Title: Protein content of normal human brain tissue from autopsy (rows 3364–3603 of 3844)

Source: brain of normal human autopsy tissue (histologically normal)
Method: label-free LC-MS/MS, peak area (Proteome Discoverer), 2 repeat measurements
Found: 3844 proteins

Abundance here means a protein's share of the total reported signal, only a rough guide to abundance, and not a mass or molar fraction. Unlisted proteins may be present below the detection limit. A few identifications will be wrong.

ITGA2 Integrin alpha-2	3.4 ppm, seen in 1 of 2
ABCB1 ATP-dependent translocase ABCB1	3.4 ppm, seen in 1 of 2
SLC41A3 Solute carrier family 41 member 3	3.4 ppm, seen in 1 of 2
TBCE Tubulin-specific chaperone E	3.4 ppm
TRAPPC2 Trafficking protein particle complex subunit 2	3.4 ppm
ARHGAP17 Rho GTPase-activating protein 17	3.3 ppm
ELP2 Elongator complex protein 2	3.3 ppm, seen in 1 of 2
VKORC1L1 Vitamin K epoxide reductase complex subunit 1-like protein 1	3.3 ppm, seen in 1 of 2
CLPTM1L Lipid scramblase CLPTM1L	3.3 ppm
DCAKD Dephospho-CoA kinase domain-containing protein	3.3 ppm
ADAM11 Disintegrin and metalloproteinase domain-containing protein 11	3.3 ppm
SPECC1 Cytospin-B	3.3 ppm, seen in 1 of 2
KCND3 A-type voltage-gated potassium channel KCND3	3.3 ppm
PTDSS1 Phosphatidylserine synthase 1	3.3 ppm, seen in 1 of 2
CDIPT CDP-diacylglycerol--inositol 3-phosphatidyltransferase	3.3 ppm
TAMM41 Phosphatidate cytidylyltransferase, mitochondrial	3.3 ppm
RBM4 RNA-binding protein 4	3.3 ppm, seen in 1 of 2
EPS15 Epidermal growth factor receptor substrate 15	3.3 ppm
PDPR Pyruvate dehydrogenase phosphatase regulatory subunit, mitochondrial	3.3 ppm, seen in 1 of 2
CNOT10 CCR4-NOT transcription complex subunit 10	3.3 ppm
MRGPRF Mas-related G-protein coupled receptor member F	3.3 ppm, seen in 1 of 2
RANBP2 E3 SUMO-protein ligase RanBP2	3.3 ppm
GIGYF2 GRB10-interacting GYF protein 2	3.3 ppm, seen in 1 of 2
BANF1 Barrier-to-autointegration factor	3.3 ppm, seen in 1 of 2
ATRN Attractin	3.2 ppm, seen in 1 of 2
CA14 Carbonic anhydrase 14	3.2 ppm, seen in 1 of 2
CNKSR2 Connector enhancer of kinase suppressor of ras 2	3.2 ppm, seen in 1 of 2
C2CD2 C2 domain-containing protein 2	3.2 ppm
ELP3 Elongator complex protein 3	3.2 ppm
MEGF8 Multiple epidermal growth factor-like domains protein 8	3.2 ppm, seen in 1 of 2
THYN1 Thymocyte nuclear protein 1	3.2 ppm, seen in 1 of 2
RRBP1 Ribosome-binding protein 1	3.2 ppm, seen in 1 of 2
KIF6 Kinesin-like protein KIF6	3.2 ppm, seen in 1 of 2
HECTD4 Probable E3 ubiquitin-protein ligase HECTD4	3.2 ppm
RGMA Repulsive guidance molecule A	3.2 ppm, seen in 1 of 2
CHMP1B Charged multivesicular body protein 1b	3.1 ppm, seen in 1 of 2
TRIM36 E3 ubiquitin-protein ligase TRIM36	3.1 ppm, seen in 1 of 2
FOLH1 Glutamate carboxypeptidase 2	3.1 ppm, seen in 1 of 2
PLPP1 Phospholipid phosphatase 1	3.1 ppm
NUP155 Nuclear pore complex protein Nup155	3.1 ppm
NDUFS4 NADH dehydrogenase [ubiquinone] iron-sulfur protein 4, mitochondrial	3.1 ppm, seen in 1 of 2
FDX2 Ferredoxin-2, mitochondrial	3.1 ppm, seen in 1 of 2
SERPINB1 Leukocyte elastase inhibitor	3.1 ppm, seen in 1 of 2
LRRC73 Leucine-rich repeat-containing protein 73	3.1 ppm, seen in 1 of 2
COMMD5 COMM domain-containing protein 5	3.1 ppm, seen in 1 of 2
RASA2 Ras GTPase-activating protein 2	3.1 ppm, seen in 1 of 2
GAA Lysosomal alpha-glucosidase	3.1 ppm, seen in 1 of 2
PPAT Amidophosphoribosyltransferase	3.1 ppm
CLCN3 H(+)/Cl(-) exchange transporter 3	3.1 ppm, seen in 1 of 2
DNAJA3 DnaJ homolog subfamily A member 3, mitochondrial	3.1 ppm, seen in 1 of 2
UBR3 E3 ubiquitin-protein ligase UBR3	3.1 ppm
RANBP10 Ran-binding protein 10	3 ppm, seen in 1 of 2
SAFB Scaffold attachment factor B1	3 ppm
LNPEP Leucyl-cystinyl aminopeptidase	3 ppm, seen in 1 of 2
EXD2 Exonuclease 3'-5' domain-containing protein 2	3 ppm, seen in 1 of 2
LRRTM2 Leucine-rich repeat transmembrane neuronal protein 2	3 ppm, seen in 1 of 2
RASGRF2 Ras-specific guanine nucleotide-releasing factor 2	3 ppm, seen in 1 of 2
ADCY5 Adenylate cyclase type 5	3 ppm
PIK3R4 Phosphoinositide 3-kinase regulatory subunit 4	3 ppm
RASGRF1 Ras-specific guanine nucleotide-releasing factor 1	3 ppm
RIN1 Ras and Rab interactor 1	3 ppm
PRKD2 Serine/threonine-protein kinase D2	3 ppm, seen in 1 of 2
CDKL5 Cyclin-dependent kinase-like 5	3 ppm, seen in 1 of 2
PRKD3 Serine/threonine-protein kinase D3	3 ppm, seen in 1 of 2
PRKD1 Serine/threonine-protein kinase D1	3 ppm, seen in 1 of 2
CDKL3 Cyclin-dependent kinase-like 3	3 ppm, seen in 1 of 2
TIAM1 Rho guanine nucleotide exchange factor TIAM1	3 ppm, seen in 1 of 2
CPSF6 Cleavage and polyadenylation specificity factor subunit 6	2.9 ppm, seen in 1 of 2
MEST Mesoderm-specific transcript homolog protein	2.9 ppm
NAA15 N-alpha-acetyltransferase 15, NatA auxiliary subunit	2.9 ppm, seen in 1 of 2
HACE1 E3 ubiquitin-protein ligase HACE1	2.9 ppm, seen in 1 of 2
SQSTM1 Sequestosome-1	2.9 ppm
ACOX3 Peroxisomal acyl-coenzyme A oxidase 3	2.9 ppm, seen in 1 of 2
TRAPPC12 Trafficking protein particle complex subunit 12	2.9 ppm, seen in 1 of 2
PTGFRN Prostaglandin F2 receptor negative regulator	2.9 ppm, seen in 1 of 2
DNAJC3 DnaJ homolog subfamily C member 3	2.9 ppm, seen in 1 of 2
ANKRD44 Serine/threonine-protein phosphatase 6 regulatory ankyrin repeat subunit B	2.9 ppm, seen in 1 of 2
ARRB2 Beta-arrestin-2	2.9 ppm
NUP93 Nuclear pore complex protein Nup93	2.9 ppm, seen in 1 of 2
EPB41L5 Band 4.1-like protein 5	2.9 ppm, seen in 1 of 2
EPB41L4B Band 4.1-like protein 4B	2.9 ppm, seen in 1 of 2
STARD10 START domain-containing protein 10	2.9 ppm, seen in 1 of 2
TMOD3 Tropomodulin-3	2.8 ppm, seen in 1 of 2
SCPEP1 Retinoid-inducible serine carboxypeptidase	2.8 ppm, seen in 1 of 2
HSD11B1 11-beta-hydroxysteroid dehydrogenase 1	2.8 ppm, seen in 1 of 2
NSDHL Sterol-4-alpha-carboxylate 3-dehydrogenase, decarboxylating	2.8 ppm, seen in 1 of 2
NQO1 NAD(P)H dehydrogenase [quinone] 1	2.8 ppm, seen in 1 of 2
CIRBP Cold-inducible RNA-binding protein	2.8 ppm, seen in 1 of 2
SHANK1 SH3 and multiple ankyrin repeat domains protein 1	2.8 ppm, seen in 1 of 2
GRID1 Glutamate receptor ionotropic, delta-1	2.8 ppm
HDGF Hepatoma-derived growth factor	2.8 ppm, seen in 1 of 2
TNFAIP8L3 Tumor necrosis factor alpha-induced protein 8-like protein 3	2.8 ppm, seen in 1 of 2
UNC13B Protein unc-13 homolog B	2.8 ppm, seen in 1 of 2
RALGAPB Ral GTPase-activating protein subunit beta	2.8 ppm, seen in 1 of 2
NUCKS1 Nuclear ubiquitous casein and cyclin-dependent kinase substrate 1	2.8 ppm
CPOX Oxygen-dependent coproporphyrinogen-III oxidase, mitochondrial	2.8 ppm, seen in 1 of 2
HAX1 HCLS1-associated protein X-1	2.7 ppm, seen in 1 of 2
ATG9A Autophagy-related protein 9A	2.7 ppm, seen in 1 of 2
PTRHD1 Putative peptidyl-tRNA hydrolase PTRHD1	2.7 ppm, seen in 1 of 2
HDHD5 Haloacid dehalogenase-like hydrolase domain-containing 5	2.7 ppm, seen in 1 of 2
DENND11 DENN domain-containing protein 11	2.7 ppm, seen in 1 of 2
RPL28 Large ribosomal subunit protein eL28	2.7 ppm, seen in 1 of 2
RAE1 mRNA export factor RAE1	2.7 ppm, seen in 1 of 2
SAFB2 Scaffold attachment factor B2	2.7 ppm, seen in 1 of 2
LMAN2 Vesicular integral-membrane protein VIP36	2.7 ppm, seen in 1 of 2
WBP2 WW domain-binding protein 2	2.7 ppm, seen in 1 of 2
CRBN Protein cereblon	2.7 ppm, seen in 1 of 2
TRAF2 TNF receptor-associated factor 2	2.7 ppm
MANF Mesencephalic astrocyte-derived neurotrophic factor	2.7 ppm, seen in 1 of 2
CTBP2 C-terminal-binding protein 2	2.7 ppm, seen in 1 of 2
NUDT14 Uridine diphosphate glucose pyrophosphatase NUDT14	2.7 ppm, seen in 1 of 2
NDUFB6 NADH dehydrogenase [ubiquinone] 1 beta subcomplex subunit 6	2.7 ppm, seen in 1 of 2
UBXN4 UBX domain-containing protein 4	2.7 ppm, seen in 1 of 2
ACBD5 Acyl-CoA-binding domain-containing protein 5	2.7 ppm
DNAJC13 DnaJ homolog subfamily C member 13	2.6 ppm
ITGA6 Integrin alpha-6	2.6 ppm, seen in 1 of 2
LRRC14 Leucine-rich repeat-containing protein 14	2.6 ppm, seen in 1 of 2
RSL1D1 Ribosomal L1 domain-containing protein 1	2.6 ppm, seen in 1 of 2
NUP107 Nuclear pore complex protein Nup107	2.6 ppm, seen in 1 of 2
CLUH Clustered mitochondria protein homolog	2.6 ppm
FLAD1 FAD synthase	2.6 ppm, seen in 1 of 2
NUP188 Nucleoporin NUP188	2.6 ppm
BPHL Serine hydrolase BPHL	2.6 ppm, seen in 1 of 2
BTN2A1 Butyrophilin subfamily 2 member A1	2.6 ppm, seen in 1 of 2
BTN2A2 Butyrophilin subfamily 2 member A2	2.6 ppm, seen in 1 of 2
VPS41 Vacuolar protein sorting-associated protein 41 homolog	2.6 ppm, seen in 1 of 2
MTMR10 Myotubularin-related protein 10	2.6 ppm
BRINP2 BMP/retinoic acid-inducible neural-specific protein 2	2.6 ppm, seen in 1 of 2
AIDA Axin interactor, dorsalization-associated protein	2.6 ppm, seen in 1 of 2
KALRN Kalirin	2.6 ppm
HCN2 Potassium/sodium hyperpolarization-activated cyclic nucleotide-gated channel 2	2.6 ppm, seen in 1 of 2
MIX23 Protein MIX23	2.6 ppm, seen in 1 of 2
ARMH3 Armadillo-like helical domain-containing protein 3	2.6 ppm, seen in 1 of 2
UROD Uroporphyrinogen decarboxylase	2.6 ppm, seen in 1 of 2
MYEF2 Myelin expression factor 2	2.6 ppm
SRRT Serrate RNA effector molecule homolog	2.5 ppm, seen in 1 of 2
LDHD Probable D-lactate dehydrogenase, mitochondrial	2.5 ppm, seen in 1 of 2
RMND1 Required for meiotic nuclear division protein 1 homolog	2.5 ppm, seen in 1 of 2
PSMG1 Proteasome assembly chaperone 1	2.5 ppm
CAND2 Cullin-associated NEDD8-dissociated protein 2	2.5 ppm, seen in 1 of 2
PPIP5K1 Inositol hexakisphosphate and diphosphoinositol-pentakisphosphate kinase 1	2.5 ppm, seen in 1 of 2
PCYT1A Choline-phosphate cytidylyltransferase A	2.5 ppm
APOB Apolipoprotein B-100	2.5 ppm, seen in 1 of 2
SPON1 Spondin-1	2.5 ppm, seen in 1 of 2
DDI2 Protein DDI1 homolog 2	2.5 ppm, seen in 1 of 2
SCAMP2 Secretory carrier-associated membrane protein 2	2.5 ppm, seen in 1 of 2
ITGAM Integrin alpha-M	2.5 ppm, seen in 1 of 2
GPC5 Glypican-5	2.5 ppm, seen in 1 of 2
PRKCI Protein kinase C iota type	2.5 ppm, seen in 1 of 2
OXA1L Mitochondrial inner membrane protein OXA1L	2.5 ppm, seen in 1 of 2
TP53RK EKC/KEOPS complex subunit TP53RK	2.5 ppm, seen in 1 of 2
SMIM20 Small integral membrane protein 20	2.5 ppm, seen in 1 of 2
C8orf82 UPF0598 protein C8orf82	2.5 ppm, seen in 1 of 2
ARID2 AT-rich interactive domain-containing protein 2	2.5 ppm, seen in 1 of 2
ZNF428 Zinc finger protein 428	2.4 ppm, seen in 1 of 2
C9orf72 Guanine nucleotide exchange factor C9orf72	2.4 ppm
SERPINB9 Serpin B9	2.4 ppm, seen in 1 of 2
SEC11C Signal peptidase complex catalytic subunit SEC11C	2.4 ppm
MCTP1 Multiple C2 and transmembrane domain-containing protein 1	2.4 ppm
OTUD7B OTU domain-containing protein 7B	2.4 ppm
LRFN2 Leucine-rich repeat and fibronectin type-III domain-containing protein 2	2.4 ppm
GRSF1 G-rich sequence factor 1	2.4 ppm, seen in 1 of 2
RCAN1 Calcipressin-1	2.4 ppm, seen in 1 of 2
MLIP Muscular LMNA-interacting protein	2.4 ppm
PLA2G6 85/88 kDa calcium-independent phospholipase A2	2.4 ppm, seen in 1 of 2
PCP4L1 Purkinje cell protein 4-like protein 1	2.4 ppm, seen in 1 of 2
RDH13 Retinol dehydrogenase 13	2.4 ppm
SCAF8 SR-related and CTD-associated factor 8	2.3 ppm, seen in 1 of 2
SCAF4 SR-related and CTD-associated factor 4	2.3 ppm, seen in 1 of 2
DGKE Diacylglycerol kinase epsilon	2.3 ppm
YARS2 Tyrosine--tRNA ligase, mitochondrial	2.3 ppm, seen in 1 of 2
KATNAL1 Katanin p60 ATPase-containing subunit A-like 1	2.3 ppm, seen in 1 of 2
SF3A1 Splicing factor 3A subunit 1	2.3 ppm, seen in 1 of 2
SNRPA1 U2 small nuclear ribonucleoprotein A'	2.3 ppm, seen in 1 of 2
SEC23B Protein transport protein Sec23B	2.3 ppm, seen in 1 of 2
SLC7A1 High affinity cationic amino acid transporter 1	2.3 ppm, seen in 1 of 2
SERPIND1 Heparin cofactor 2	2.3 ppm
DNAH2 Dynein axonemal heavy chain 2	2.3 ppm, seen in 1 of 2
MRPL13 Large ribosomal subunit protein uL13m	2.2 ppm, seen in 1 of 2
CUL7 Cullin-7	2.2 ppm
COQ5 2-methoxy-6-polyprenyl-1,4-benzoquinol methylase, mitochondrial	2.2 ppm, seen in 1 of 2
TIMM29 Mitochondrial import inner membrane translocase subunit Tim29	2.2 ppm, seen in 1 of 2
MRPL17 Large ribosomal subunit protein bL17m	2.2 ppm
MTPAP Poly(A) RNA polymerase, mitochondrial	2.2 ppm, seen in 1 of 2
GOLGA2 Golgin subfamily A member 2	2.2 ppm, seen in 1 of 2
ADSL Adenylosuccinate lyase	2.2 ppm
COMTD1 Catechol O-methyltransferase domain-containing protein 1	2.2 ppm, seen in 1 of 2
TRIM9 E3 ubiquitin-protein ligase TRIM9	2.2 ppm, seen in 1 of 2
ARPC1B Actin-related protein 2/3 complex subunit 1B	2.2 ppm, seen in 1 of 2
SPP1 Osteopontin	2.2 ppm, seen in 1 of 2
TRHDE Thyrotropin-releasing hormone-degrading ectoenzyme	2.2 ppm, seen in 1 of 2
COBL Protein cordon-bleu	2.2 ppm, seen in 1 of 2
UBR1 E3 ubiquitin-protein ligase UBR1	2.2 ppm, seen in 1 of 2
FHIP2A FHF complex subunit HOOK interacting protein 2A	2.2 ppm, seen in 1 of 2
GBP1 Guanylate-binding protein 1	2.2 ppm, seen in 1 of 2
GBP2 Guanylate-binding protein 2	2.2 ppm, seen in 1 of 2
UFSP2 Ufm1-specific protease 2	2.1 ppm, seen in 1 of 2
JPH1 Junctophilin-1	2.1 ppm, seen in 1 of 2
CTSZ Cathepsin Z	2.1 ppm, seen in 1 of 2
PPFIA4 Liprin-alpha-4	2.1 ppm, seen in 1 of 2
MMAA Methylmalonic aciduria type A protein, mitochondrial	2.1 ppm, seen in 1 of 2
SEMA4D Semaphorin-4D	2.1 ppm, seen in 1 of 2
SERPINB8 Serpin B8	2.1 ppm, seen in 1 of 2
DDRGK1 DDRGK domain-containing protein 1	2.1 ppm, seen in 1 of 2
NAGA Alpha-N-acetylgalactosaminidase	2.1 ppm, seen in 1 of 2
TANGO2 Transport and Golgi organization protein 2 homolog	2.1 ppm
COL20A1 Collagen alpha-1(XX) chain	2.1 ppm, seen in 1 of 2
ALS2 Alsin	2.1 ppm, seen in 1 of 2
CYP46A1 Cholesterol 24-hydroxylase	2.1 ppm
SEL1L Protein sel-1 homolog 1	2.1 ppm, seen in 1 of 2
MRPL53 Large ribosomal subunit protein mL53	2.1 ppm, seen in 1 of 2
CDK5RAP3 CDK5 regulatory subunit-associated protein 3	2.1 ppm, seen in 1 of 2
GABRA2 Gamma-aminobutyric acid receptor subunit alpha-2	2 ppm, seen in 1 of 2
GABRA3 Gamma-aminobutyric acid receptor subunit alpha-3	2 ppm, seen in 1 of 2
GABRA5 Gamma-aminobutyric acid receptor subunit alpha-5	2 ppm, seen in 1 of 2
PODXL Podocalyxin	2 ppm, seen in 1 of 2
WDR17 WD repeat-containing protein 17	2 ppm, seen in 1 of 2
RBM8A RNA-binding protein 8A	2 ppm, seen in 1 of 2
MYO9A Unconventional myosin-IXa	2 ppm
PIP4P1 Type 1 phosphatidylinositol 4,5-bisphosphate 4-phosphatase	2 ppm, seen in 1 of 2
HIGD2A HIG1 domain family member 2A, mitochondrial	2 ppm, seen in 1 of 2
PRKAG1 5'-AMP-activated protein kinase subunit gamma-1	2 ppm
TBC1D1 TBC1 domain family member 1	2 ppm, seen in 1 of 2
GK3 Glycerol kinase 3	2 ppm, seen in 1 of 2
GK Glycerol kinase	2 ppm, seen in 1 of 2
PDS5A Sister chromatid cohesion protein PDS5 homolog A	1.9 ppm, seen in 1 of 2
PDS5B Sister chromatid cohesion protein PDS5 homolog B	1.9 ppm, seen in 1 of 2
OGFRL1 Opioid growth factor receptor-like protein 1	1.9 ppm, seen in 1 of 2
PISD Phosphatidylserine decarboxylase proenzyme, mitochondrial	1.9 ppm, seen in 1 of 2
METAP2 Methionine aminopeptidase 2	1.9 ppm, seen in 1 of 2
ENTPD3 Ectonucleoside triphosphate diphosphohydrolase 3	1.9 ppm, seen in 1 of 2
CORO2A Coronin-2A	1.9 ppm, seen in 1 of 2
CNST Consortin	1.9 ppm, seen in 1 of 2
CMPK2 UMP-CMP kinase 2, mitochondrial	1.9 ppm, seen in 1 of 2
SACS Sacsin	1.9 ppm, seen in 1 of 2
ADGRB3 Adhesion G protein-coupled receptor B3	1.9 ppm
LSM14B Protein LSM14 homolog B	1.9 ppm, seen in 1 of 2
PSMB8 Proteasome subunit beta type-8	1.9 ppm, seen in 1 of 2
LRRC8B Volume-regulated anion channel subunit LRRC8B	1.9 ppm, seen in 1 of 2
MX2 Interferon-induced GTP-binding protein Mx2	1.9 ppm, seen in 1 of 2